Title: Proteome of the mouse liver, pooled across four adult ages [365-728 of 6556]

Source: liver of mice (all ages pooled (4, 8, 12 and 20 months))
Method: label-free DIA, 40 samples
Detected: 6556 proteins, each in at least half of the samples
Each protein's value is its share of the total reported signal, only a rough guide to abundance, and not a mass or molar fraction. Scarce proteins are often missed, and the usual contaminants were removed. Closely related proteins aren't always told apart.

gene	accession	description	share (%)	seen_in
Rpl18	P35980	Large ribosomal subunit protein eL18	0.044	40/40
Apoc3	P33622	Apolipoprotein C-III	0.044	40/40
Rps3a	P97351	Small ribosomal subunit protein eS1	0.044	40/40
Glyat	Q91XE0	Glycine N-acyltransferase	0.044	40/40
Rps15	P62843	Small ribosomal subunit protein uS19	0.044	40/40
Cdh2	P15116	Cadherin-2	0.043	40/40
Tubb5	P99024	Tubulin beta-5 chain	0.043	40/40
Rack1	P68040	Small ribosomal subunit protein RACK1	0.043	40/40
Creld2	Q9CYA0	Protein disulfide isomerase Creld2	0.043	40/40
Kyat3	Q71RI9	Kynurenine--oxoglutarate transaminase 3	0.043	40/40
Ptma	P26350	Prothymosin alpha	0.043	40/40
Rps13	P62301	Small ribosomal subunit protein uS15	0.043	40/40
Dctn2	Q99KJ8	Dynactin subunit 2	0.043	40/40
Pgrmc2	Q80UU9	Membrane-associated progesterone receptor component 2	0.043	40/40
Fam162a	Q9D6U8	Protein FAM162A	0.043	40/40
Ndufb8	Q9D6J5	NADH dehydrogenase [ubiquinone] 1 beta subcomplex subunit 8, mitochondrial	0.042	40/40
Mtarc2	Q922Q1	Mitochondrial amidoxime reducing component 2	0.042	40/40
Cyp2d10	P24456	Cytochrome P450 2D10	0.042	40/40
Rps8	P62242	Small ribosomal subunit protein eS8	0.042	40/40
Rps20	P60867	Small ribosomal subunit protein uS10	0.042	40/40
Uqcrc1	Q9CZ13	Cytochrome b-c1 complex subunit 1, mitochondrial	0.042	40/40
Sdha	Q8K2B3	Succinate dehydrogenase [ubiquinone] flavoprotein subunit, mitochondrial	0.042	40/40
Cpt2	P52825	Carnitine O-palmitoyltransferase 2, mitochondrial	0.042	40/40
Hal	P35492	Histidine ammonia-lyase	0.041	40/40
Suclg2	Q9Z2I8	Succinate--CoA ligase [GDP-forming] subunit beta, mitochondrial	0.041	40/40
Ephx1	Q9D379	Epoxide hydrolase 1	0.041	40/40
Coq8a	Q60936	Atypical kinase COQ8A, mitochondrial	0.041	40/40
Dlst	Q9D2G2	Dihydrolipoyllysine-residue succinyltransferase component of 2-oxoglutarate dehydrogenase complex, mitochondrial	0.041	40/40
Pcbp1	P60335	Poly(rC)-binding protein 1	0.041	40/40
Cyp3a11	Q64459	Cytochrome P450 3A11	0.041	40/40
Uqcrq	Q9CQ69	Cytochrome b-c1 complex subunit 8	0.041	40/40
Rpl22	P67984	Large ribosomal subunit protein eL22	0.04	40/40
Tpm4	Q6IRU2	Tropomyosin alpha-4 chain	0.04	40/40
Slc25a27	Q9D6D0	Mitochondrial uncoupling protein 4	0.04	39/40
Mcfd2	Q8K5B2	Multiple coagulation factor deficiency protein 2 homolog	0.04	40/40
Stard10	Q9JMD3	START domain-containing protein 10	0.04	40/40
Ywhaq	P68254	14-3-3 protein theta	0.04	40/40
Ppib	P24369	Peptidyl-prolyl cis-trans isomerase B	0.04	40/40
Ywhaz	P63101	14-3-3 protein zeta/delta	0.04	40/40
Slc25a3	Q8VEM8	Solute carrier family 25 member 3	0.04	40/40
Pgm1	Q9D0F9	Phosphoglucomutase-1	0.04	40/40
Aldh8a1	Q8BH00	2-aminomuconic semialdehyde dehydrogenase	0.04	40/40
Akr1c13	Q8VC28	Aldo-keto reductase family 1 member C13	0.04	40/40
Ftcd	Q91XD4	Formimidoyltransferase-cyclodeaminase	0.039	40/40
Tmt1b	Q9DD20	Thiol S-methyltransferase TMT1B	0.039	40/40
Eif4a1	P60843	Eukaryotic initiation factor 4A-I	0.039	40/40
Aadac	Q99PG0	Arylacetamide deacetylase	0.039	40/40
Sult2a8	Q8BGL3	Sulfotransferase 2A8	0.039	40/40
Rpl27	P61358	Large ribosomal subunit protein eL27	0.039	40/40
Ppa1	Q9D819	Inorganic pyrophosphatase	0.039	40/40
Anxa5	P48036	Annexin A5	0.039	40/40
Rps7	P62082	Small ribosomal subunit protein eS7	0.039	40/40
Lgals1	P16045	Galectin-1	0.039	40/40
Hsd17b4	P51660	Peroxisomal multifunctional enzyme type 2	0.039	40/40
Hoga1	Q9DCU9	4-hydroxy-2-oxoglutarate aldolase, mitochondrial	0.039	40/40
Lgals3bp	Q07797	Galectin-3-binding protein	0.039	40/40
Nme2	Q01768	Nucleoside diphosphate kinase B	0.039	40/40
Cyc1	Q9D0M3	Cytochrome c1, heme protein, mitochondrial	0.039	40/40
Cbs	Q91WT9	Cystathionine beta-synthase	0.039	40/40
Vim	P20152	Vimentin	0.039	40/40
Crip2	Q9DCT8	Cysteine-rich protein 2	0.039	40/40
Mavs	Q8VCF0	Mitochondrial antiviral-signaling protein	0.038	40/40
Mthfd1	Q922D8	C-1-tetrahydrofolate synthase, cytoplasmic	0.038	40/40
Eci1	P42125	Enoyl-CoA delta isomerase 1, mitochondrial	0.038	40/40
Rps15a	P62245	Small ribosomal subunit protein uS8	0.038	40/40
Chchd10	Q7TNL9	Coiled-coil-helix-coiled-coil-helix domain-containing 10	0.038	40/40
Atp5mk	Q78IK2	ATP synthase F(0) complex subunit k, mitochondrial	0.038	40/40
Ndufv3	Q3U422	Complex I-9kD	0.038	40/40
Btf3	Q64152	Transcription factor BTF3	0.038	40/40
Rpl35a	O55142	Large ribosomal subunit protein eL33	0.038	40/40
Ugt2b36	Q3UEP4	UDP-glucuronosyltransferase	0.038	40/40
Ndufb10	Q9DCS9	NADH dehydrogenase [ubiquinone] 1 beta subcomplex subunit 10	0.038	40/40
Sec31a	Q3UPL0	Protein transport protein Sec31A	0.038	40/40
Srsf3	P84104	Serine/arginine-rich splicing factor 3	0.037	40/40
Pdlim1	O70400	PDZ and LIM domain protein 1	0.037	40/40
Grpel1	Q99LP6	GrpE protein homolog 1, mitochondrial	0.037	40/40
Ces1	Q8VCC2	Liver carboxylesterase 1	0.037	40/40
H2-K1	P01901	H-2 class I histocompatibility antigen, K-B alpha chain	0.037	40/40
Mttp	O08601	Microsomal triglyceride transfer protein large subunit	0.037	40/40
Rpl11	Q9CXW4	Large ribosomal subunit protein uL5	0.037	40/40
Hacl1	Q9QXE0	2-hydroxyacyl-CoA lyase 1	0.037	40/40
Cfl1	P18760	Cofilin-1	0.037	40/40
Por	P37040	NADPH--cytochrome P450 reductase	0.037	40/40
Psmd9	Q9CR00	26S proteasome non-ATPase regulatory subunit 9	0.037	40/40
Cbr1	P48758	Carbonyl reductase [NADPH] 1	0.037	40/40
Tpd52l2	Q9CYZ2	Tumor protein D54	0.037	40/40
Set	Q9EQU5	Protein SET	0.036	40/40
Comt	O88587	Catechol O-methyltransferase	0.036	40/40
Lrpap1	P55302	Alpha-2-macroglobulin receptor-associated protein	0.036	40/40
Ivd	Q9JHI5	Isovaleryl-CoA dehydrogenase, mitochondrial	0.036	40/40
Elob	P62869	Elongin-B	0.036	40/40
Rpl17	Q9CPR4	Large ribosomal subunit protein uL22	0.036	40/40
Nat8f2	Q8CHQ9	N-acetyltransferase family 8 member 2	0.036	40/40
Rpl4	Q9D8E6	Large ribosomal subunit protein uL4	0.036	40/40
Rpl24	Q8BP67	Large ribosomal subunit protein eL24	0.036	40/40
Rpl10a	P53026	Large ribosomal subunit protein uL1	0.036	40/40
Glrx5	Q80Y14	Glutaredoxin-related protein 5, mitochondrial	0.036	40/40
Slc27a2	O35488	Long-chain fatty acid transport protein 2	0.036	40/40
Rps17	P63276	Small ribosomal subunit protein eS17	0.036	40/40
Aco1	P28271	Cytoplasmic aconitate hydratase	0.036	40/40
Akr1c14	Q91WT7	3-alpha-hydroxysteroid dehydrogenase type 1	0.036	40/40
Phb2	O35129	Prohibitin-2	0.036	40/40
Timm10	P62073	Mitochondrial import inner membrane translocase subunit Tim10	0.035	40/40
Cmpk1	Q9DBP5	UMP-CMP kinase	0.035	40/40
Atp5pb	Q9CQQ7	ATP synthase peripheral stalk subunit b, mitochondrial	0.035	40/40
Acsl6	Q91WC3	Long-chain-fatty-acid--CoA ligase 6	0.035	40/40
Esd	Q9R0P3	S-formylglutathione hydrolase	0.035	40/40
Akr1a1	Q9JII6	Aldo-keto reductase family 1 member A1	0.035	40/40
Mpc2	Q9D023	Mitochondrial pyruvate carrier 2	0.035	40/40
Slc25a13	Q9QXX4	Electrogenic aspartate/glutamate antiporter SLC25A13, mitochondrial	0.034	40/40
Csad	Q9DBE0	Cysteine sulfinic acid decarboxylase	0.034	40/40
Rps10	P63325	Small ribosomal subunit protein eS10	0.034	40/40
Rpl7a	P12970	Large ribosomal subunit protein eL8	0.034	40/40
Rab35	Q6PHN9	Ras-related protein Rab-35	0.034	40/40
Itgb1	P09055	Integrin beta-1	0.034	40/40
Rpl14	Q9CR57	Large ribosomal subunit protein eL14	0.034	40/40
Dld	O08749	Dihydrolipoyl dehydrogenase, mitochondrial	0.034	40/40
Vamp8	O70404	Vesicle-associated membrane protein 8	0.034	40/40
Rps16	P14131	Small ribosomal subunit protein uS9	0.034	40/40
Chchd4	Q8VEA4	Mitochondrial intermembrane space import and assembly protein 40	0.034	40/40
Gatd3	Q9D172	Glutamine amidotransferase-like class 1 domain-containing protein 3, mitochondrial	0.034	40/40
Shmt2	Q9CZN7	Serine hydroxymethyltransferase, mitochondrial	0.034	40/40
Gstm2	P15626	Glutathione S-transferase Mu 2	0.034	40/40
Rpl7	P14148	Large ribosomal subunit protein uL30	0.034	40/40
G3bp1	P97855	Ras GTPase-activating protein-binding protein 1	0.034	40/40
Sf3b2	Q3UJB0	Splicing factor 3B subunit 2	0.033	40/40
Suox	Q8R086	Sulfite oxidase, mitochondrial	0.033	40/40
Rpl32	P62911	Large ribosomal subunit protein eL32	0.033	40/40
Hagh	Q99KB8	Hydroxyacylglutathione hydrolase, mitochondrial	0.033	40/40
Prdx4	O08807	Peroxiredoxin-4	0.033	40/40
Chchd3	Q9CRB9	MICOS complex subunit Mic19	0.033	40/40
Skp1	Q9WTX5	S-phase kinase-associated protein 1	0.033	40/40
Bphl	Q8R164	Serine hydrolase BPHL	0.033	40/40
Urad	Q283N4	2-oxo-4-hydroxy-4-carboxy-5-ureidoimidazoline decarboxylase	0.033	40/40
Acadvl	P50544	Very long-chain specific acyl-CoA dehydrogenase, mitochondrial	0.033	40/40
Aco2	Q99KI0	Aconitate hydratase, mitochondrial	0.033	40/40
Acsm5	Q8BGA8	Acyl-coenzyme A synthetase ACSM5, mitochondrial	0.033	40/40
Aldh16a1	Q571I9	Aldehyde dehydrogenase family 16 member A1	0.033	40/40
Aldh3a2	P47740	Aldehyde dehydrogenase family 3 member A2	0.033	40/40
Tuba4a	P68368	Tubulin alpha-4A chain	0.033	40/40
Lum	P51885	Lumican	0.033	40/40
Rpl30	P62889	Large ribosomal subunit protein eL30	0.032	40/40
Rpl26	P61255	Large ribosomal subunit protein uL24	0.032	40/40
Rpl36a	P83882	Large ribosomal subunit protein eL42	0.032	40/40
Pym1	Q8CHP5	Partner of Y14 and mago	0.032	40/40
Abcd3	P55096	ATP-binding cassette sub-family D member 3	0.032	40/40
S100a11	P50543	Protein S100-A11	0.032	40/40
Qprt	Q91X91	Nicotinate-nucleotide pyrophosphorylase [carboxylating]	0.032	40/40
Ugp2	Q91ZJ5	UTP--glucose-1-phosphate uridylyltransferase	0.032	40/40
Psma1	Q9R1P4	Proteasome subunit alpha type-1	0.032	40/40
Eif4g1	Q6NZJ6	Eukaryotic translation initiation factor 4 gamma 1	0.032	40/40
Tf	Q921I1	Serotransferrin	0.032	40/40
Rps27	Q6ZWU9	Small ribosomal subunit protein eS27	0.032	40/40
Dlat	Q8BMF4	Dihydrolipoyllysine-residue acetyltransferase component of pyruvate dehydrogenase complex, mitochondrial	0.032	40/40
Arf1	P84078	ADP-ribosylation factor 1	0.032	40/40
Atpif1	E9PV44	ATP synthase F1 subunit epsilon	0.032	40/40
Plin3	Q9DBG5	Perilipin-3	0.032	40/40
Hibadh	Q99L13	3-hydroxyisobutyrate dehydrogenase, mitochondrial	0.032	40/40
Actn4	P57780	Alpha-actinin-4	0.032	40/40
Arpc5	Q9CPW4	Actin-related protein 2/3 complex subunit 5	0.032	40/40
Gc	P21614	Vitamin D-binding protein	0.031	40/40
Rpl13a	P19253	Large ribosomal subunit protein uL13	0.031	40/40
Ube2v2	Q9D2M8	Ubiquitin-conjugating enzyme E2 variant 2	0.031	40/40
Cyp2c29	Q64458	Cytochrome P450 2C29	0.031	40/40
Mia3	Q8BI84	Transport and Golgi organization protein 1 homolog	0.031	40/40
Serpina1a	P07758	Alpha-1-antitrypsin 1-1	0.031	40/40
Hebp1	Q9R257	Heme-binding protein 1	0.031	40/40
Ogfr	Q99PG2	Opioid growth factor receptor	0.031	40/40
Nudt7	Q99P30	Peroxisomal coenzyme A diphosphatase NUDT7	0.031	40/40
Rpl9	P51410	Large ribosomal subunit protein uL6	0.031	40/40
Npc2	Q9Z0J0	NPC intracellular cholesterol transporter 2	0.031	40/40
Rdx	P26043	Radixin	0.031	40/40
Rpl15	Q9CZM2	Large ribosomal subunit protein eL15	0.031	40/40
Rnaset2a/Rnaset2b	C0HKG5	Ribonuclease T2-A	0.031	40/40
Gulo	P58710	L-gulonolactone oxidase	0.031	40/40
Hdlbp	Q8VDJ3	Vigilin	0.031	40/40
Gpi	P06745	Glucose-6-phosphate isomerase	0.031	40/40
Eif3j1/Eif3j2	Q3UGC7	Eukaryotic translation initiation factor 3 subunit J-A	0.031	40/40
Ubqln2	Q9QZM0	Ubiquilin-2	0.031	40/40
Etfdh	Q921G7	Electron transfer flavoprotein-ubiquinone oxidoreductase, mitochondrial	0.031	40/40
Pex19	Q8VCI5	Peroxisomal biogenesis factor 19	0.031	40/40
Prdx2	Q61171	Peroxiredoxin-2	0.03	40/40
Pdia4	P08003	Protein disulfide-isomerase A4	0.03	40/40
Idh2	P54071	Isocitrate dehydrogenase [NADP], mitochondrial	0.03	40/40
Hnrnpm	Q9D0E1	Heterogeneous nuclear ribonucleoprotein M	0.03	40/40
Vcp	Q01853	Transitional endoplasmic reticulum ATPase	0.03	40/40
Pecr	Q99MZ7	Peroxisomal trans-2-enoyl-CoA reductase	0.03	40/40
Atp5mg	Q9CPQ8	ATP synthase F(0) complex subunit g, mitochondrial	0.03	40/40
Decr2	Q9WV68	Peroxisomal 2,4-dienoyl-CoA reductase [(3E)-enoyl-CoA-producing]	0.03	40/40
Cox7c	P17665	Cytochrome c oxidase subunit 7C, mitochondrial	0.03	40/40
Reep6	Q9JM62	Receptor expression-enhancing protein 6	0.03	40/40
Gpt	Q8QZR5	Alanine aminotransferase 1	0.03	40/40
Ewsr1	Q61545	RNA-binding protein EWS	0.03	40/40
Rpl34	Q9D1R9	Large ribosomal subunit protein eL34	0.03	40/40
Rmdn3	Q3UJU9	Regulator of microtubule dynamics protein 3	0.03	40/40
Ifitm3	Q9CQW9	Interferon-induced transmembrane protein 3	0.03	40/40
Bag3	Q9JLV1	BAG family molecular chaperone regulator 3	0.029	40/40
Hsd17b10	O08756	3-hydroxyacyl-CoA dehydrogenase type-2	0.029	40/40
Vapb	Q9QY76	Vesicle-associated membrane protein-associated protein B	0.029	40/40
Ugt2b34	Q8K154	UDP-glucuronosyltransferase	0.029	40/40
Rps2	P25444	Small ribosomal subunit protein uS5	0.029	40/40
Dpys	Q9EQF5	Dihydropyrimidinase	0.029	40/40
Hyou1	Q9JKR6	Hypoxia up-regulated protein 1	0.029	40/40
Phb1	P67778	Prohibitin 1	0.029	40/40
Slc38a3	Q9DCP2	Sodium-coupled neutral amino acid transporter 3	0.029	40/40
Me1	P06801	NADP-dependent malic enzyme	0.029	40/40
Cyp2a12	P56593	Cytochrome P450 2A12	0.029	40/40
Pklr	P53657	Pyruvate kinase PKLR	0.029	40/40
Tma7	Q8K003	Translation machinery-associated protein 7	0.029	40/40
Arfgap2	Q99K28	ADP-ribosylation factor GTPase-activating protein 2	0.029	40/40
Arpp19	P56212	cAMP-regulated phosphoprotein 19	0.029	40/40
Aox3	G3X982	Aldehyde oxidase 3	0.029	40/40
Rps11	P62281	Small ribosomal subunit protein uS17	0.028	40/40
Hnrnpa3	Q8BG05	Heterogeneous nuclear ribonucleoprotein A3	0.028	40/40
Slc27a5	Q4LDG0	Long-chain fatty acid transport protein 5	0.028	40/40
Shmt1	P50431	Serine hydroxymethyltransferase, cytosolic	0.028	40/40
Gsto1	O09131	Glutathione S-transferase omega-1	0.028	40/40
Cyp2c67	Q569X9	Cytochrome P450, family 2, subfamily c, polypeptide 67	0.028	40/40
Tmem109	Q3UBX0	Voltage-gated monoatomic cation channel TMEM109	0.028	40/40
Col1a2	Q01149	Collagen alpha-2(I) chain	0.028	40/40
Dbnl	Q62418	Drebrin-like protein	0.028	40/40
Pdap1	Q3UHX2	28 kDa heat- and acid-stable phosphoprotein	0.028	40/40
Slc25a20	Q9Z2Z6	Mitochondrial carnitine/acylcarnitine carrier protein	0.028	40/40
Lamp1	P11438	Lysosome-associated membrane glycoprotein 1	0.028	40/40
Sephs2	P97364	Selenide, water dikinase 2	0.028	40/40
Eef1g	Q9D8N0	Elongation factor 1-gamma	0.028	40/40
Rpl23	P62830	Large ribosomal subunit protein uL14	0.027	40/40
Msra	Q9D6Y7	Mitochondrial peptide methionine sulfoxide reductase	0.027	40/40
Aldh1b1	Q9CZS1	Aldehyde dehydrogenase X, mitochondrial	0.027	40/40
Srsf5	O35326	Serine/arginine-rich splicing factor 5	0.027	40/40
Gstk1	Q9DCM2	Glutathione S-transferase kappa 1	0.027	40/40
Ctsd	P18242	Cathepsin D	0.027	40/40
Rpl10	Q6ZWV3	Large ribosomal subunit protein uL16	0.027	40/40
Sarnp	Q9D1J3	SAP domain-containing ribonucleoprotein	0.027	40/40
Arf5	P84084	ADP-ribosylation factor 5	0.027	40/40
Vdac1	Q60932	Non-selective voltage-gated ion channel VDAC1	0.027	40/40
Yap1	P46938	Transcriptional coactivator YAP1	0.027	40/40
Mettl7a1	Q8C6B0	Methyltransferase-like 7A1	0.027	40/40
Pnp	P23492	Purine nucleoside phosphorylase	0.027	40/40
Tfam	P40630	Transcription factor A, mitochondrial	0.027	40/40
Lima1	Q9ERG0	LIM domain and actin-binding protein 1	0.027	40/40
Pam16	Q9CQV1	Mitochondrial import inner membrane translocase subunit TIM16	0.027	40/40
Cs	Q9CZU6	Citrate synthase, mitochondrial	0.027	40/40
Cnn3	Q9DAW9	Calponin-3	0.027	40/40
Ndufb2	Q9CPU2	NADH dehydrogenase [ubiquinone] 1 beta subcomplex subunit 2, mitochondrial	0.027	40/40
Rpl28	P41105	Large ribosomal subunit protein eL28	0.027	40/40
Grn	P28798	Progranulin	0.027	40/40
Coq9	Q8K1Z0	Ubiquinone biosynthesis protein COQ9, mitochondrial	0.027	40/40
Etnppl	Q8BWU8	Ethanolamine-phosphate phospho-lyase	0.027	40/40
Rplp0	P14869	Large ribosomal subunit protein uL10	0.027	40/40
Pdcd5	P56812	Programmed cell death protein 5	0.027	40/40
Gstt3	Q99L20	Glutathione S-transferase theta-3	0.027	40/40
Grhpr	Q91Z53	Glyoxylate reductase/hydroxypyruvate reductase	0.026	40/40
Srsf2	Q62093	Serine/arginine-rich splicing factor 2	0.026	40/40
Hsp90aa1	P07901	Heat shock protein HSP 90-alpha	0.026	40/40
Alyref	O08583	THO complex subunit 4	0.026	40/40
Pttg1ip	Q8R143	Pituitary tumor-transforming gene 1 protein-interacting protein	0.026	40/40
Ufm1	P61961	Ubiquitin-fold modifier 1	0.026	40/40
M6pr	P24668	Cation-dependent mannose-6-phosphate receptor	0.026	40/40
Vdac3	Q60931	Non-selective voltage-gated ion channel VDAC3	0.026	40/40
Nit2	Q9JHW2	Omega-amidase NIT2	0.026	40/40
Gdi2	Q61598	Rab GDP dissociation inhibitor beta	0.026	40/40
Bola1	Q9D8S9	BolA-like protein 1	0.026	40/40
Rhoa	Q9QUI0	Transforming protein RhoA	0.026	40/40
Cobll1	Q3UMF0	Cordon-bleu protein-like 1	0.026	40/40
Nedd8	P29595	Ubiquitin-like protein NEDD8	0.025	40/40
Rpl38	Q9JJI8	Large ribosomal subunit protein eL38	0.025	40/40
Cgn	P59242	Cingulin	0.025	40/40
St13	Q99L47	Hsc70-interacting protein	0.025	40/40
Map4	P27546	Microtubule-associated protein 4	0.025	40/40
Hint2	Q9D0S9	Adenosine 5'-monophosphoramidase HINT2	0.025	40/40
Fkbp1a	P26883	Peptidyl-prolyl cis-trans isomerase FKBP1A	0.025	40/40
Ctsz	Q9WUU7	Cathepsin Z	0.025	40/40
Rpn1	Q91YQ5	Dolichyl-diphosphooligosaccharide--protein glycosyltransferase subunit 1	0.025	40/40
Hnrnpu	Q8VEK3	Heterogeneous nuclear ribonucleoprotein U	0.025	40/40
Eif4h	Q9WUK2	Eukaryotic translation initiation factor 4H	0.025	40/40
Tmsb4x	P20065	Thymosin beta-4	0.025	40/40
Nsfl1c	Q9CZ44	NSFL1 cofactor p47	0.025	40/40
Cmbl	Q8R1G2	Carboxymethylenebutenolidase homolog	0.025	40/40
Pck1	Q9Z2V4	Phosphoenolpyruvate carboxykinase, cytosolic [GTP]	0.025	40/40
S100a9	P31725	Protein S100-A9	0.025	40/40
Ddx3x	Q62167	ATP-dependent RNA helicase DDX3X	0.025	40/40
Abat	P61922	4-aminobutyrate aminotransferase, mitochondrial	0.025	40/40
Carhsp1	Q9CR86	Calcium-regulated heat stable protein 1	0.025	40/40
Rab14	Q91V41	Ras-related protein Rab-14	0.025	40/40
Rpl18a	P62717	Large ribosomal subunit protein eL20	0.025	40/40
Ndufs5	Q99LY9	NADH dehydrogenase [ubiquinone] iron-sulfur protein 5	0.025	40/40
Pacsin3	Q99JB8	Protein kinase C and casein kinase II substrate protein 3	0.025	40/40
Anxa6	P14824	Annexin A6	0.025	40/40
Hnrnpf	Q9Z2X1	Heterogeneous nuclear ribonucleoprotein F	0.025	40/40
Arpc5l	Q9D898	Actin-related protein 2/3 complex subunit 5-like protein	0.025	40/40
Chdh	Q8BJ64	Choline dehydrogenase, mitochondrial	0.024	40/40
Cyp27a1	Q9DBG1	Sterol 26-hydroxylase, mitochondrial	0.024	40/40
Snap23	O09044	Synaptosomal-associated protein 23	0.024	40/40
Ahsg	P29699	Alpha-2-HS-glycoprotein	0.024	40/40
Alad	P10518	Delta-aminolevulinic acid dehydratase	0.024	40/40
Lpp	Q8BFW7	Lipoma-preferred partner homolog	0.024	40/40
Mia2	Q91ZV0	Melanoma inhibitory activity protein 2	0.024	40/40
Pdlim5	Q8CI51	PDZ and LIM domain protein 5	0.024	40/40
Myh9	Q8VDD5	Myosin-9	0.024	40/40
Tmem205	Q91XE8	Transmembrane protein 205	0.024	40/40
Cyp2c37	P56654	Cytochrome P450 2C37	0.024	40/40
Mpc1	P63030	Mitochondrial pyruvate carrier 1	0.024	40/40
Acaa1a	Q921H8	3-ketoacyl-CoA thiolase A, peroxisomal	0.024	40/40
Ebp	P70245	3-beta-hydroxysteroid-Delta(8),Delta(7)-isomerase	0.024	40/40
Mup3	P04939	Major urinary protein 3	0.024	40/40
Cltc	Q68FD5	Clathrin heavy chain 1	0.023	40/40
Atp1a1	Q8VDN2	Sodium/potassium-transporting ATPase subunit alpha-1	0.023	40/40
4931406C07Rik	A0A1L1SSF8	RIKEN cDNA 4931406C07 gene	0.023	40/40
Gorasp2	Q99JX3	Golgi reassembly-stacking protein 2	0.023	40/40
Gaa	P70699	Lysosomal alpha-glucosidase	0.023	40/40
Sptan1	P16546	Spectrin alpha chain, non-erythrocytic 1	0.023	40/40
Dbt	P53395	Lipoamide acyltransferase component of branched-chain alpha-keto acid dehydrogenase complex, mitochondrial	0.023	40/40
Nfu1	Q9QZ23	NFU1 iron-sulfur cluster scaffold homolog, mitochondrial	0.023	40/40
Iigp1	Q9QZ85	Interferon-inducible GTPase 1	0.023	40/40
Acsl5	Q8JZR0	Long-chain-fatty-acid--CoA ligase 5	0.023	40/40
Acot1	O55137	Acyl-coenzyme A thioesterase 1	0.023	40/40
Agmat	A2AS89	Guanidino acid hydrolase, mitochondrial	0.022	40/40
Sucla2	Q9Z2I9	Succinate--CoA ligase [ADP-forming] subunit beta, mitochondrial	0.022	40/40
Anp32b	Q9EST5	Acidic leucine-rich nuclear phosphoprotein 32 family member B	0.022	40/40
Coa6	Q8BGD8	Cytochrome c oxidase assembly factor 6 homolog	0.022	40/40
Taldo1	Q93092	Transaldolase	0.022	40/40
Gsta4	P24472	Glutathione S-transferase A4	0.022	40/40
Pgam1	Q9DBJ1	Phosphoglycerate mutase 1	0.022	40/40
Ndufa2	Q9CQ75	NADH dehydrogenase [ubiquinone] 1 alpha subcomplex subunit 2	0.022	40/40
Cyp3a44	Q9EQW4	Cytochrome P450 3A	0.022	40/40
Kng1	O08677	Kininogen-1	0.022	40/40
Col1a1	P11087	Collagen alpha-1(I) chain	0.022	40/40
Thrap3	Q569Z6	Thyroid hormone receptor-associated protein 3	0.022	40/40
Rpl21	O09167	Large ribosomal subunit protein eL21	0.022	40/40
Sds	Q8VBT2	L-serine dehydratase/L-threonine deaminase	0.022	40/40
Rpl5	P47962	Large ribosomal subunit protein uL18	0.022	40/40
Clint1	Q99KN9	Clathrin interactor 1	0.022	40/40
Chmp4b	Q9D8B3	Charged multivesicular body protein 4b	0.022	40/40
Txndc12	Q9CQU0	Thioredoxin domain-containing protein 12	0.022	40/40
Pa2g4	P50580	Proliferation-associated protein 2G4	0.022	40/40
Agl	F8VPN4	Glycogen debrancher	0.022	40/40
Slc25a12	Q8BH59	Electrogenic aspartate/glutamate antiporter SLC25A12, mitochondrial	0.022	40/40
Banf1	O54962	Barrier-to-autointegration factor	0.022	40/40
Srsf1	Q6PDM2	Serine/arginine-rich splicing factor 1	0.022	40/40
Slc25a10	Q9QZD8	Mitochondrial dicarboxylate carrier	0.022	40/40
Ethe1	Q9DCM0	Persulfide dioxygenase ETHE1, mitochondrial	0.022	40/40
Rps29	P62274	Small ribosomal subunit protein uS14	0.022	40/40
Edf1	Q9JMG1	Endothelial differentiation-related factor 1	0.022	40/40
Cisd2	Q9CQB5	CDGSH iron-sulfur domain-containing protein 2	0.021	40/40
Eva1a	Q91WM6	Protein eva-1 homolog A	0.021	40/40
Gchfr	P99025	GTP cyclohydrolase 1 feedback regulatory protein	0.021	40/40
Pipox	Q9D826	Peroxisomal sarcosine oxidase	0.021	40/40
Timm8b	P62077	Mitochondrial import inner membrane translocase subunit Tim8 B	0.021	40/40
Gng5	Q80SZ7	Guanine nucleotide-binding protein G(I)/G(S)/G(O) subunit gamma-5	0.021	40/40
Sdhd	Q9CXV1	Succinate dehydrogenase [ubiquinone] cytochrome b small subunit, mitochondrial	0.021	40/40
Spr	Q64105	Sepiapterin reductase	0.021	40/40
Dhdh	Q9DBB8	Trans-1,2-dihydrobenzene-1,2-diol dehydrogenase	0.021	40/40
Amdhd1	Q9DBA8	Probable imidazolonepropionase	0.021	40/40
Tufm	Q8BFR5	Elongation factor Tu, mitochondrial	0.021	40/40
Akr1c19	G3X9Y6	Aldo-keto reductase family 1, member C19	0.021	40/40
Eif2a	Q8BJW6	Eukaryotic translation initiation factor 2A	0.021	40/40
Rps23	P62267	Small ribosomal subunit protein uS12	0.021	40/40
Serpina3k	P07759	Serine protease inhibitor A3K	0.021	40/40
Sh3bgrl	Q9JJU8	Adapter Sh3bgrl	0.021	40/40
Ptbp2	Q91Z31	Polypyrimidine tract-binding protein 2	0.021	40/40
Sar1b	Q9CQC9	Small COPII coat GTPase SAR1B	0.02	40/40
Serpinb6	Q60854	Serpin B6	0.02	40/40
Rps24	P62849	Small ribosomal subunit protein eS24	0.02	40/40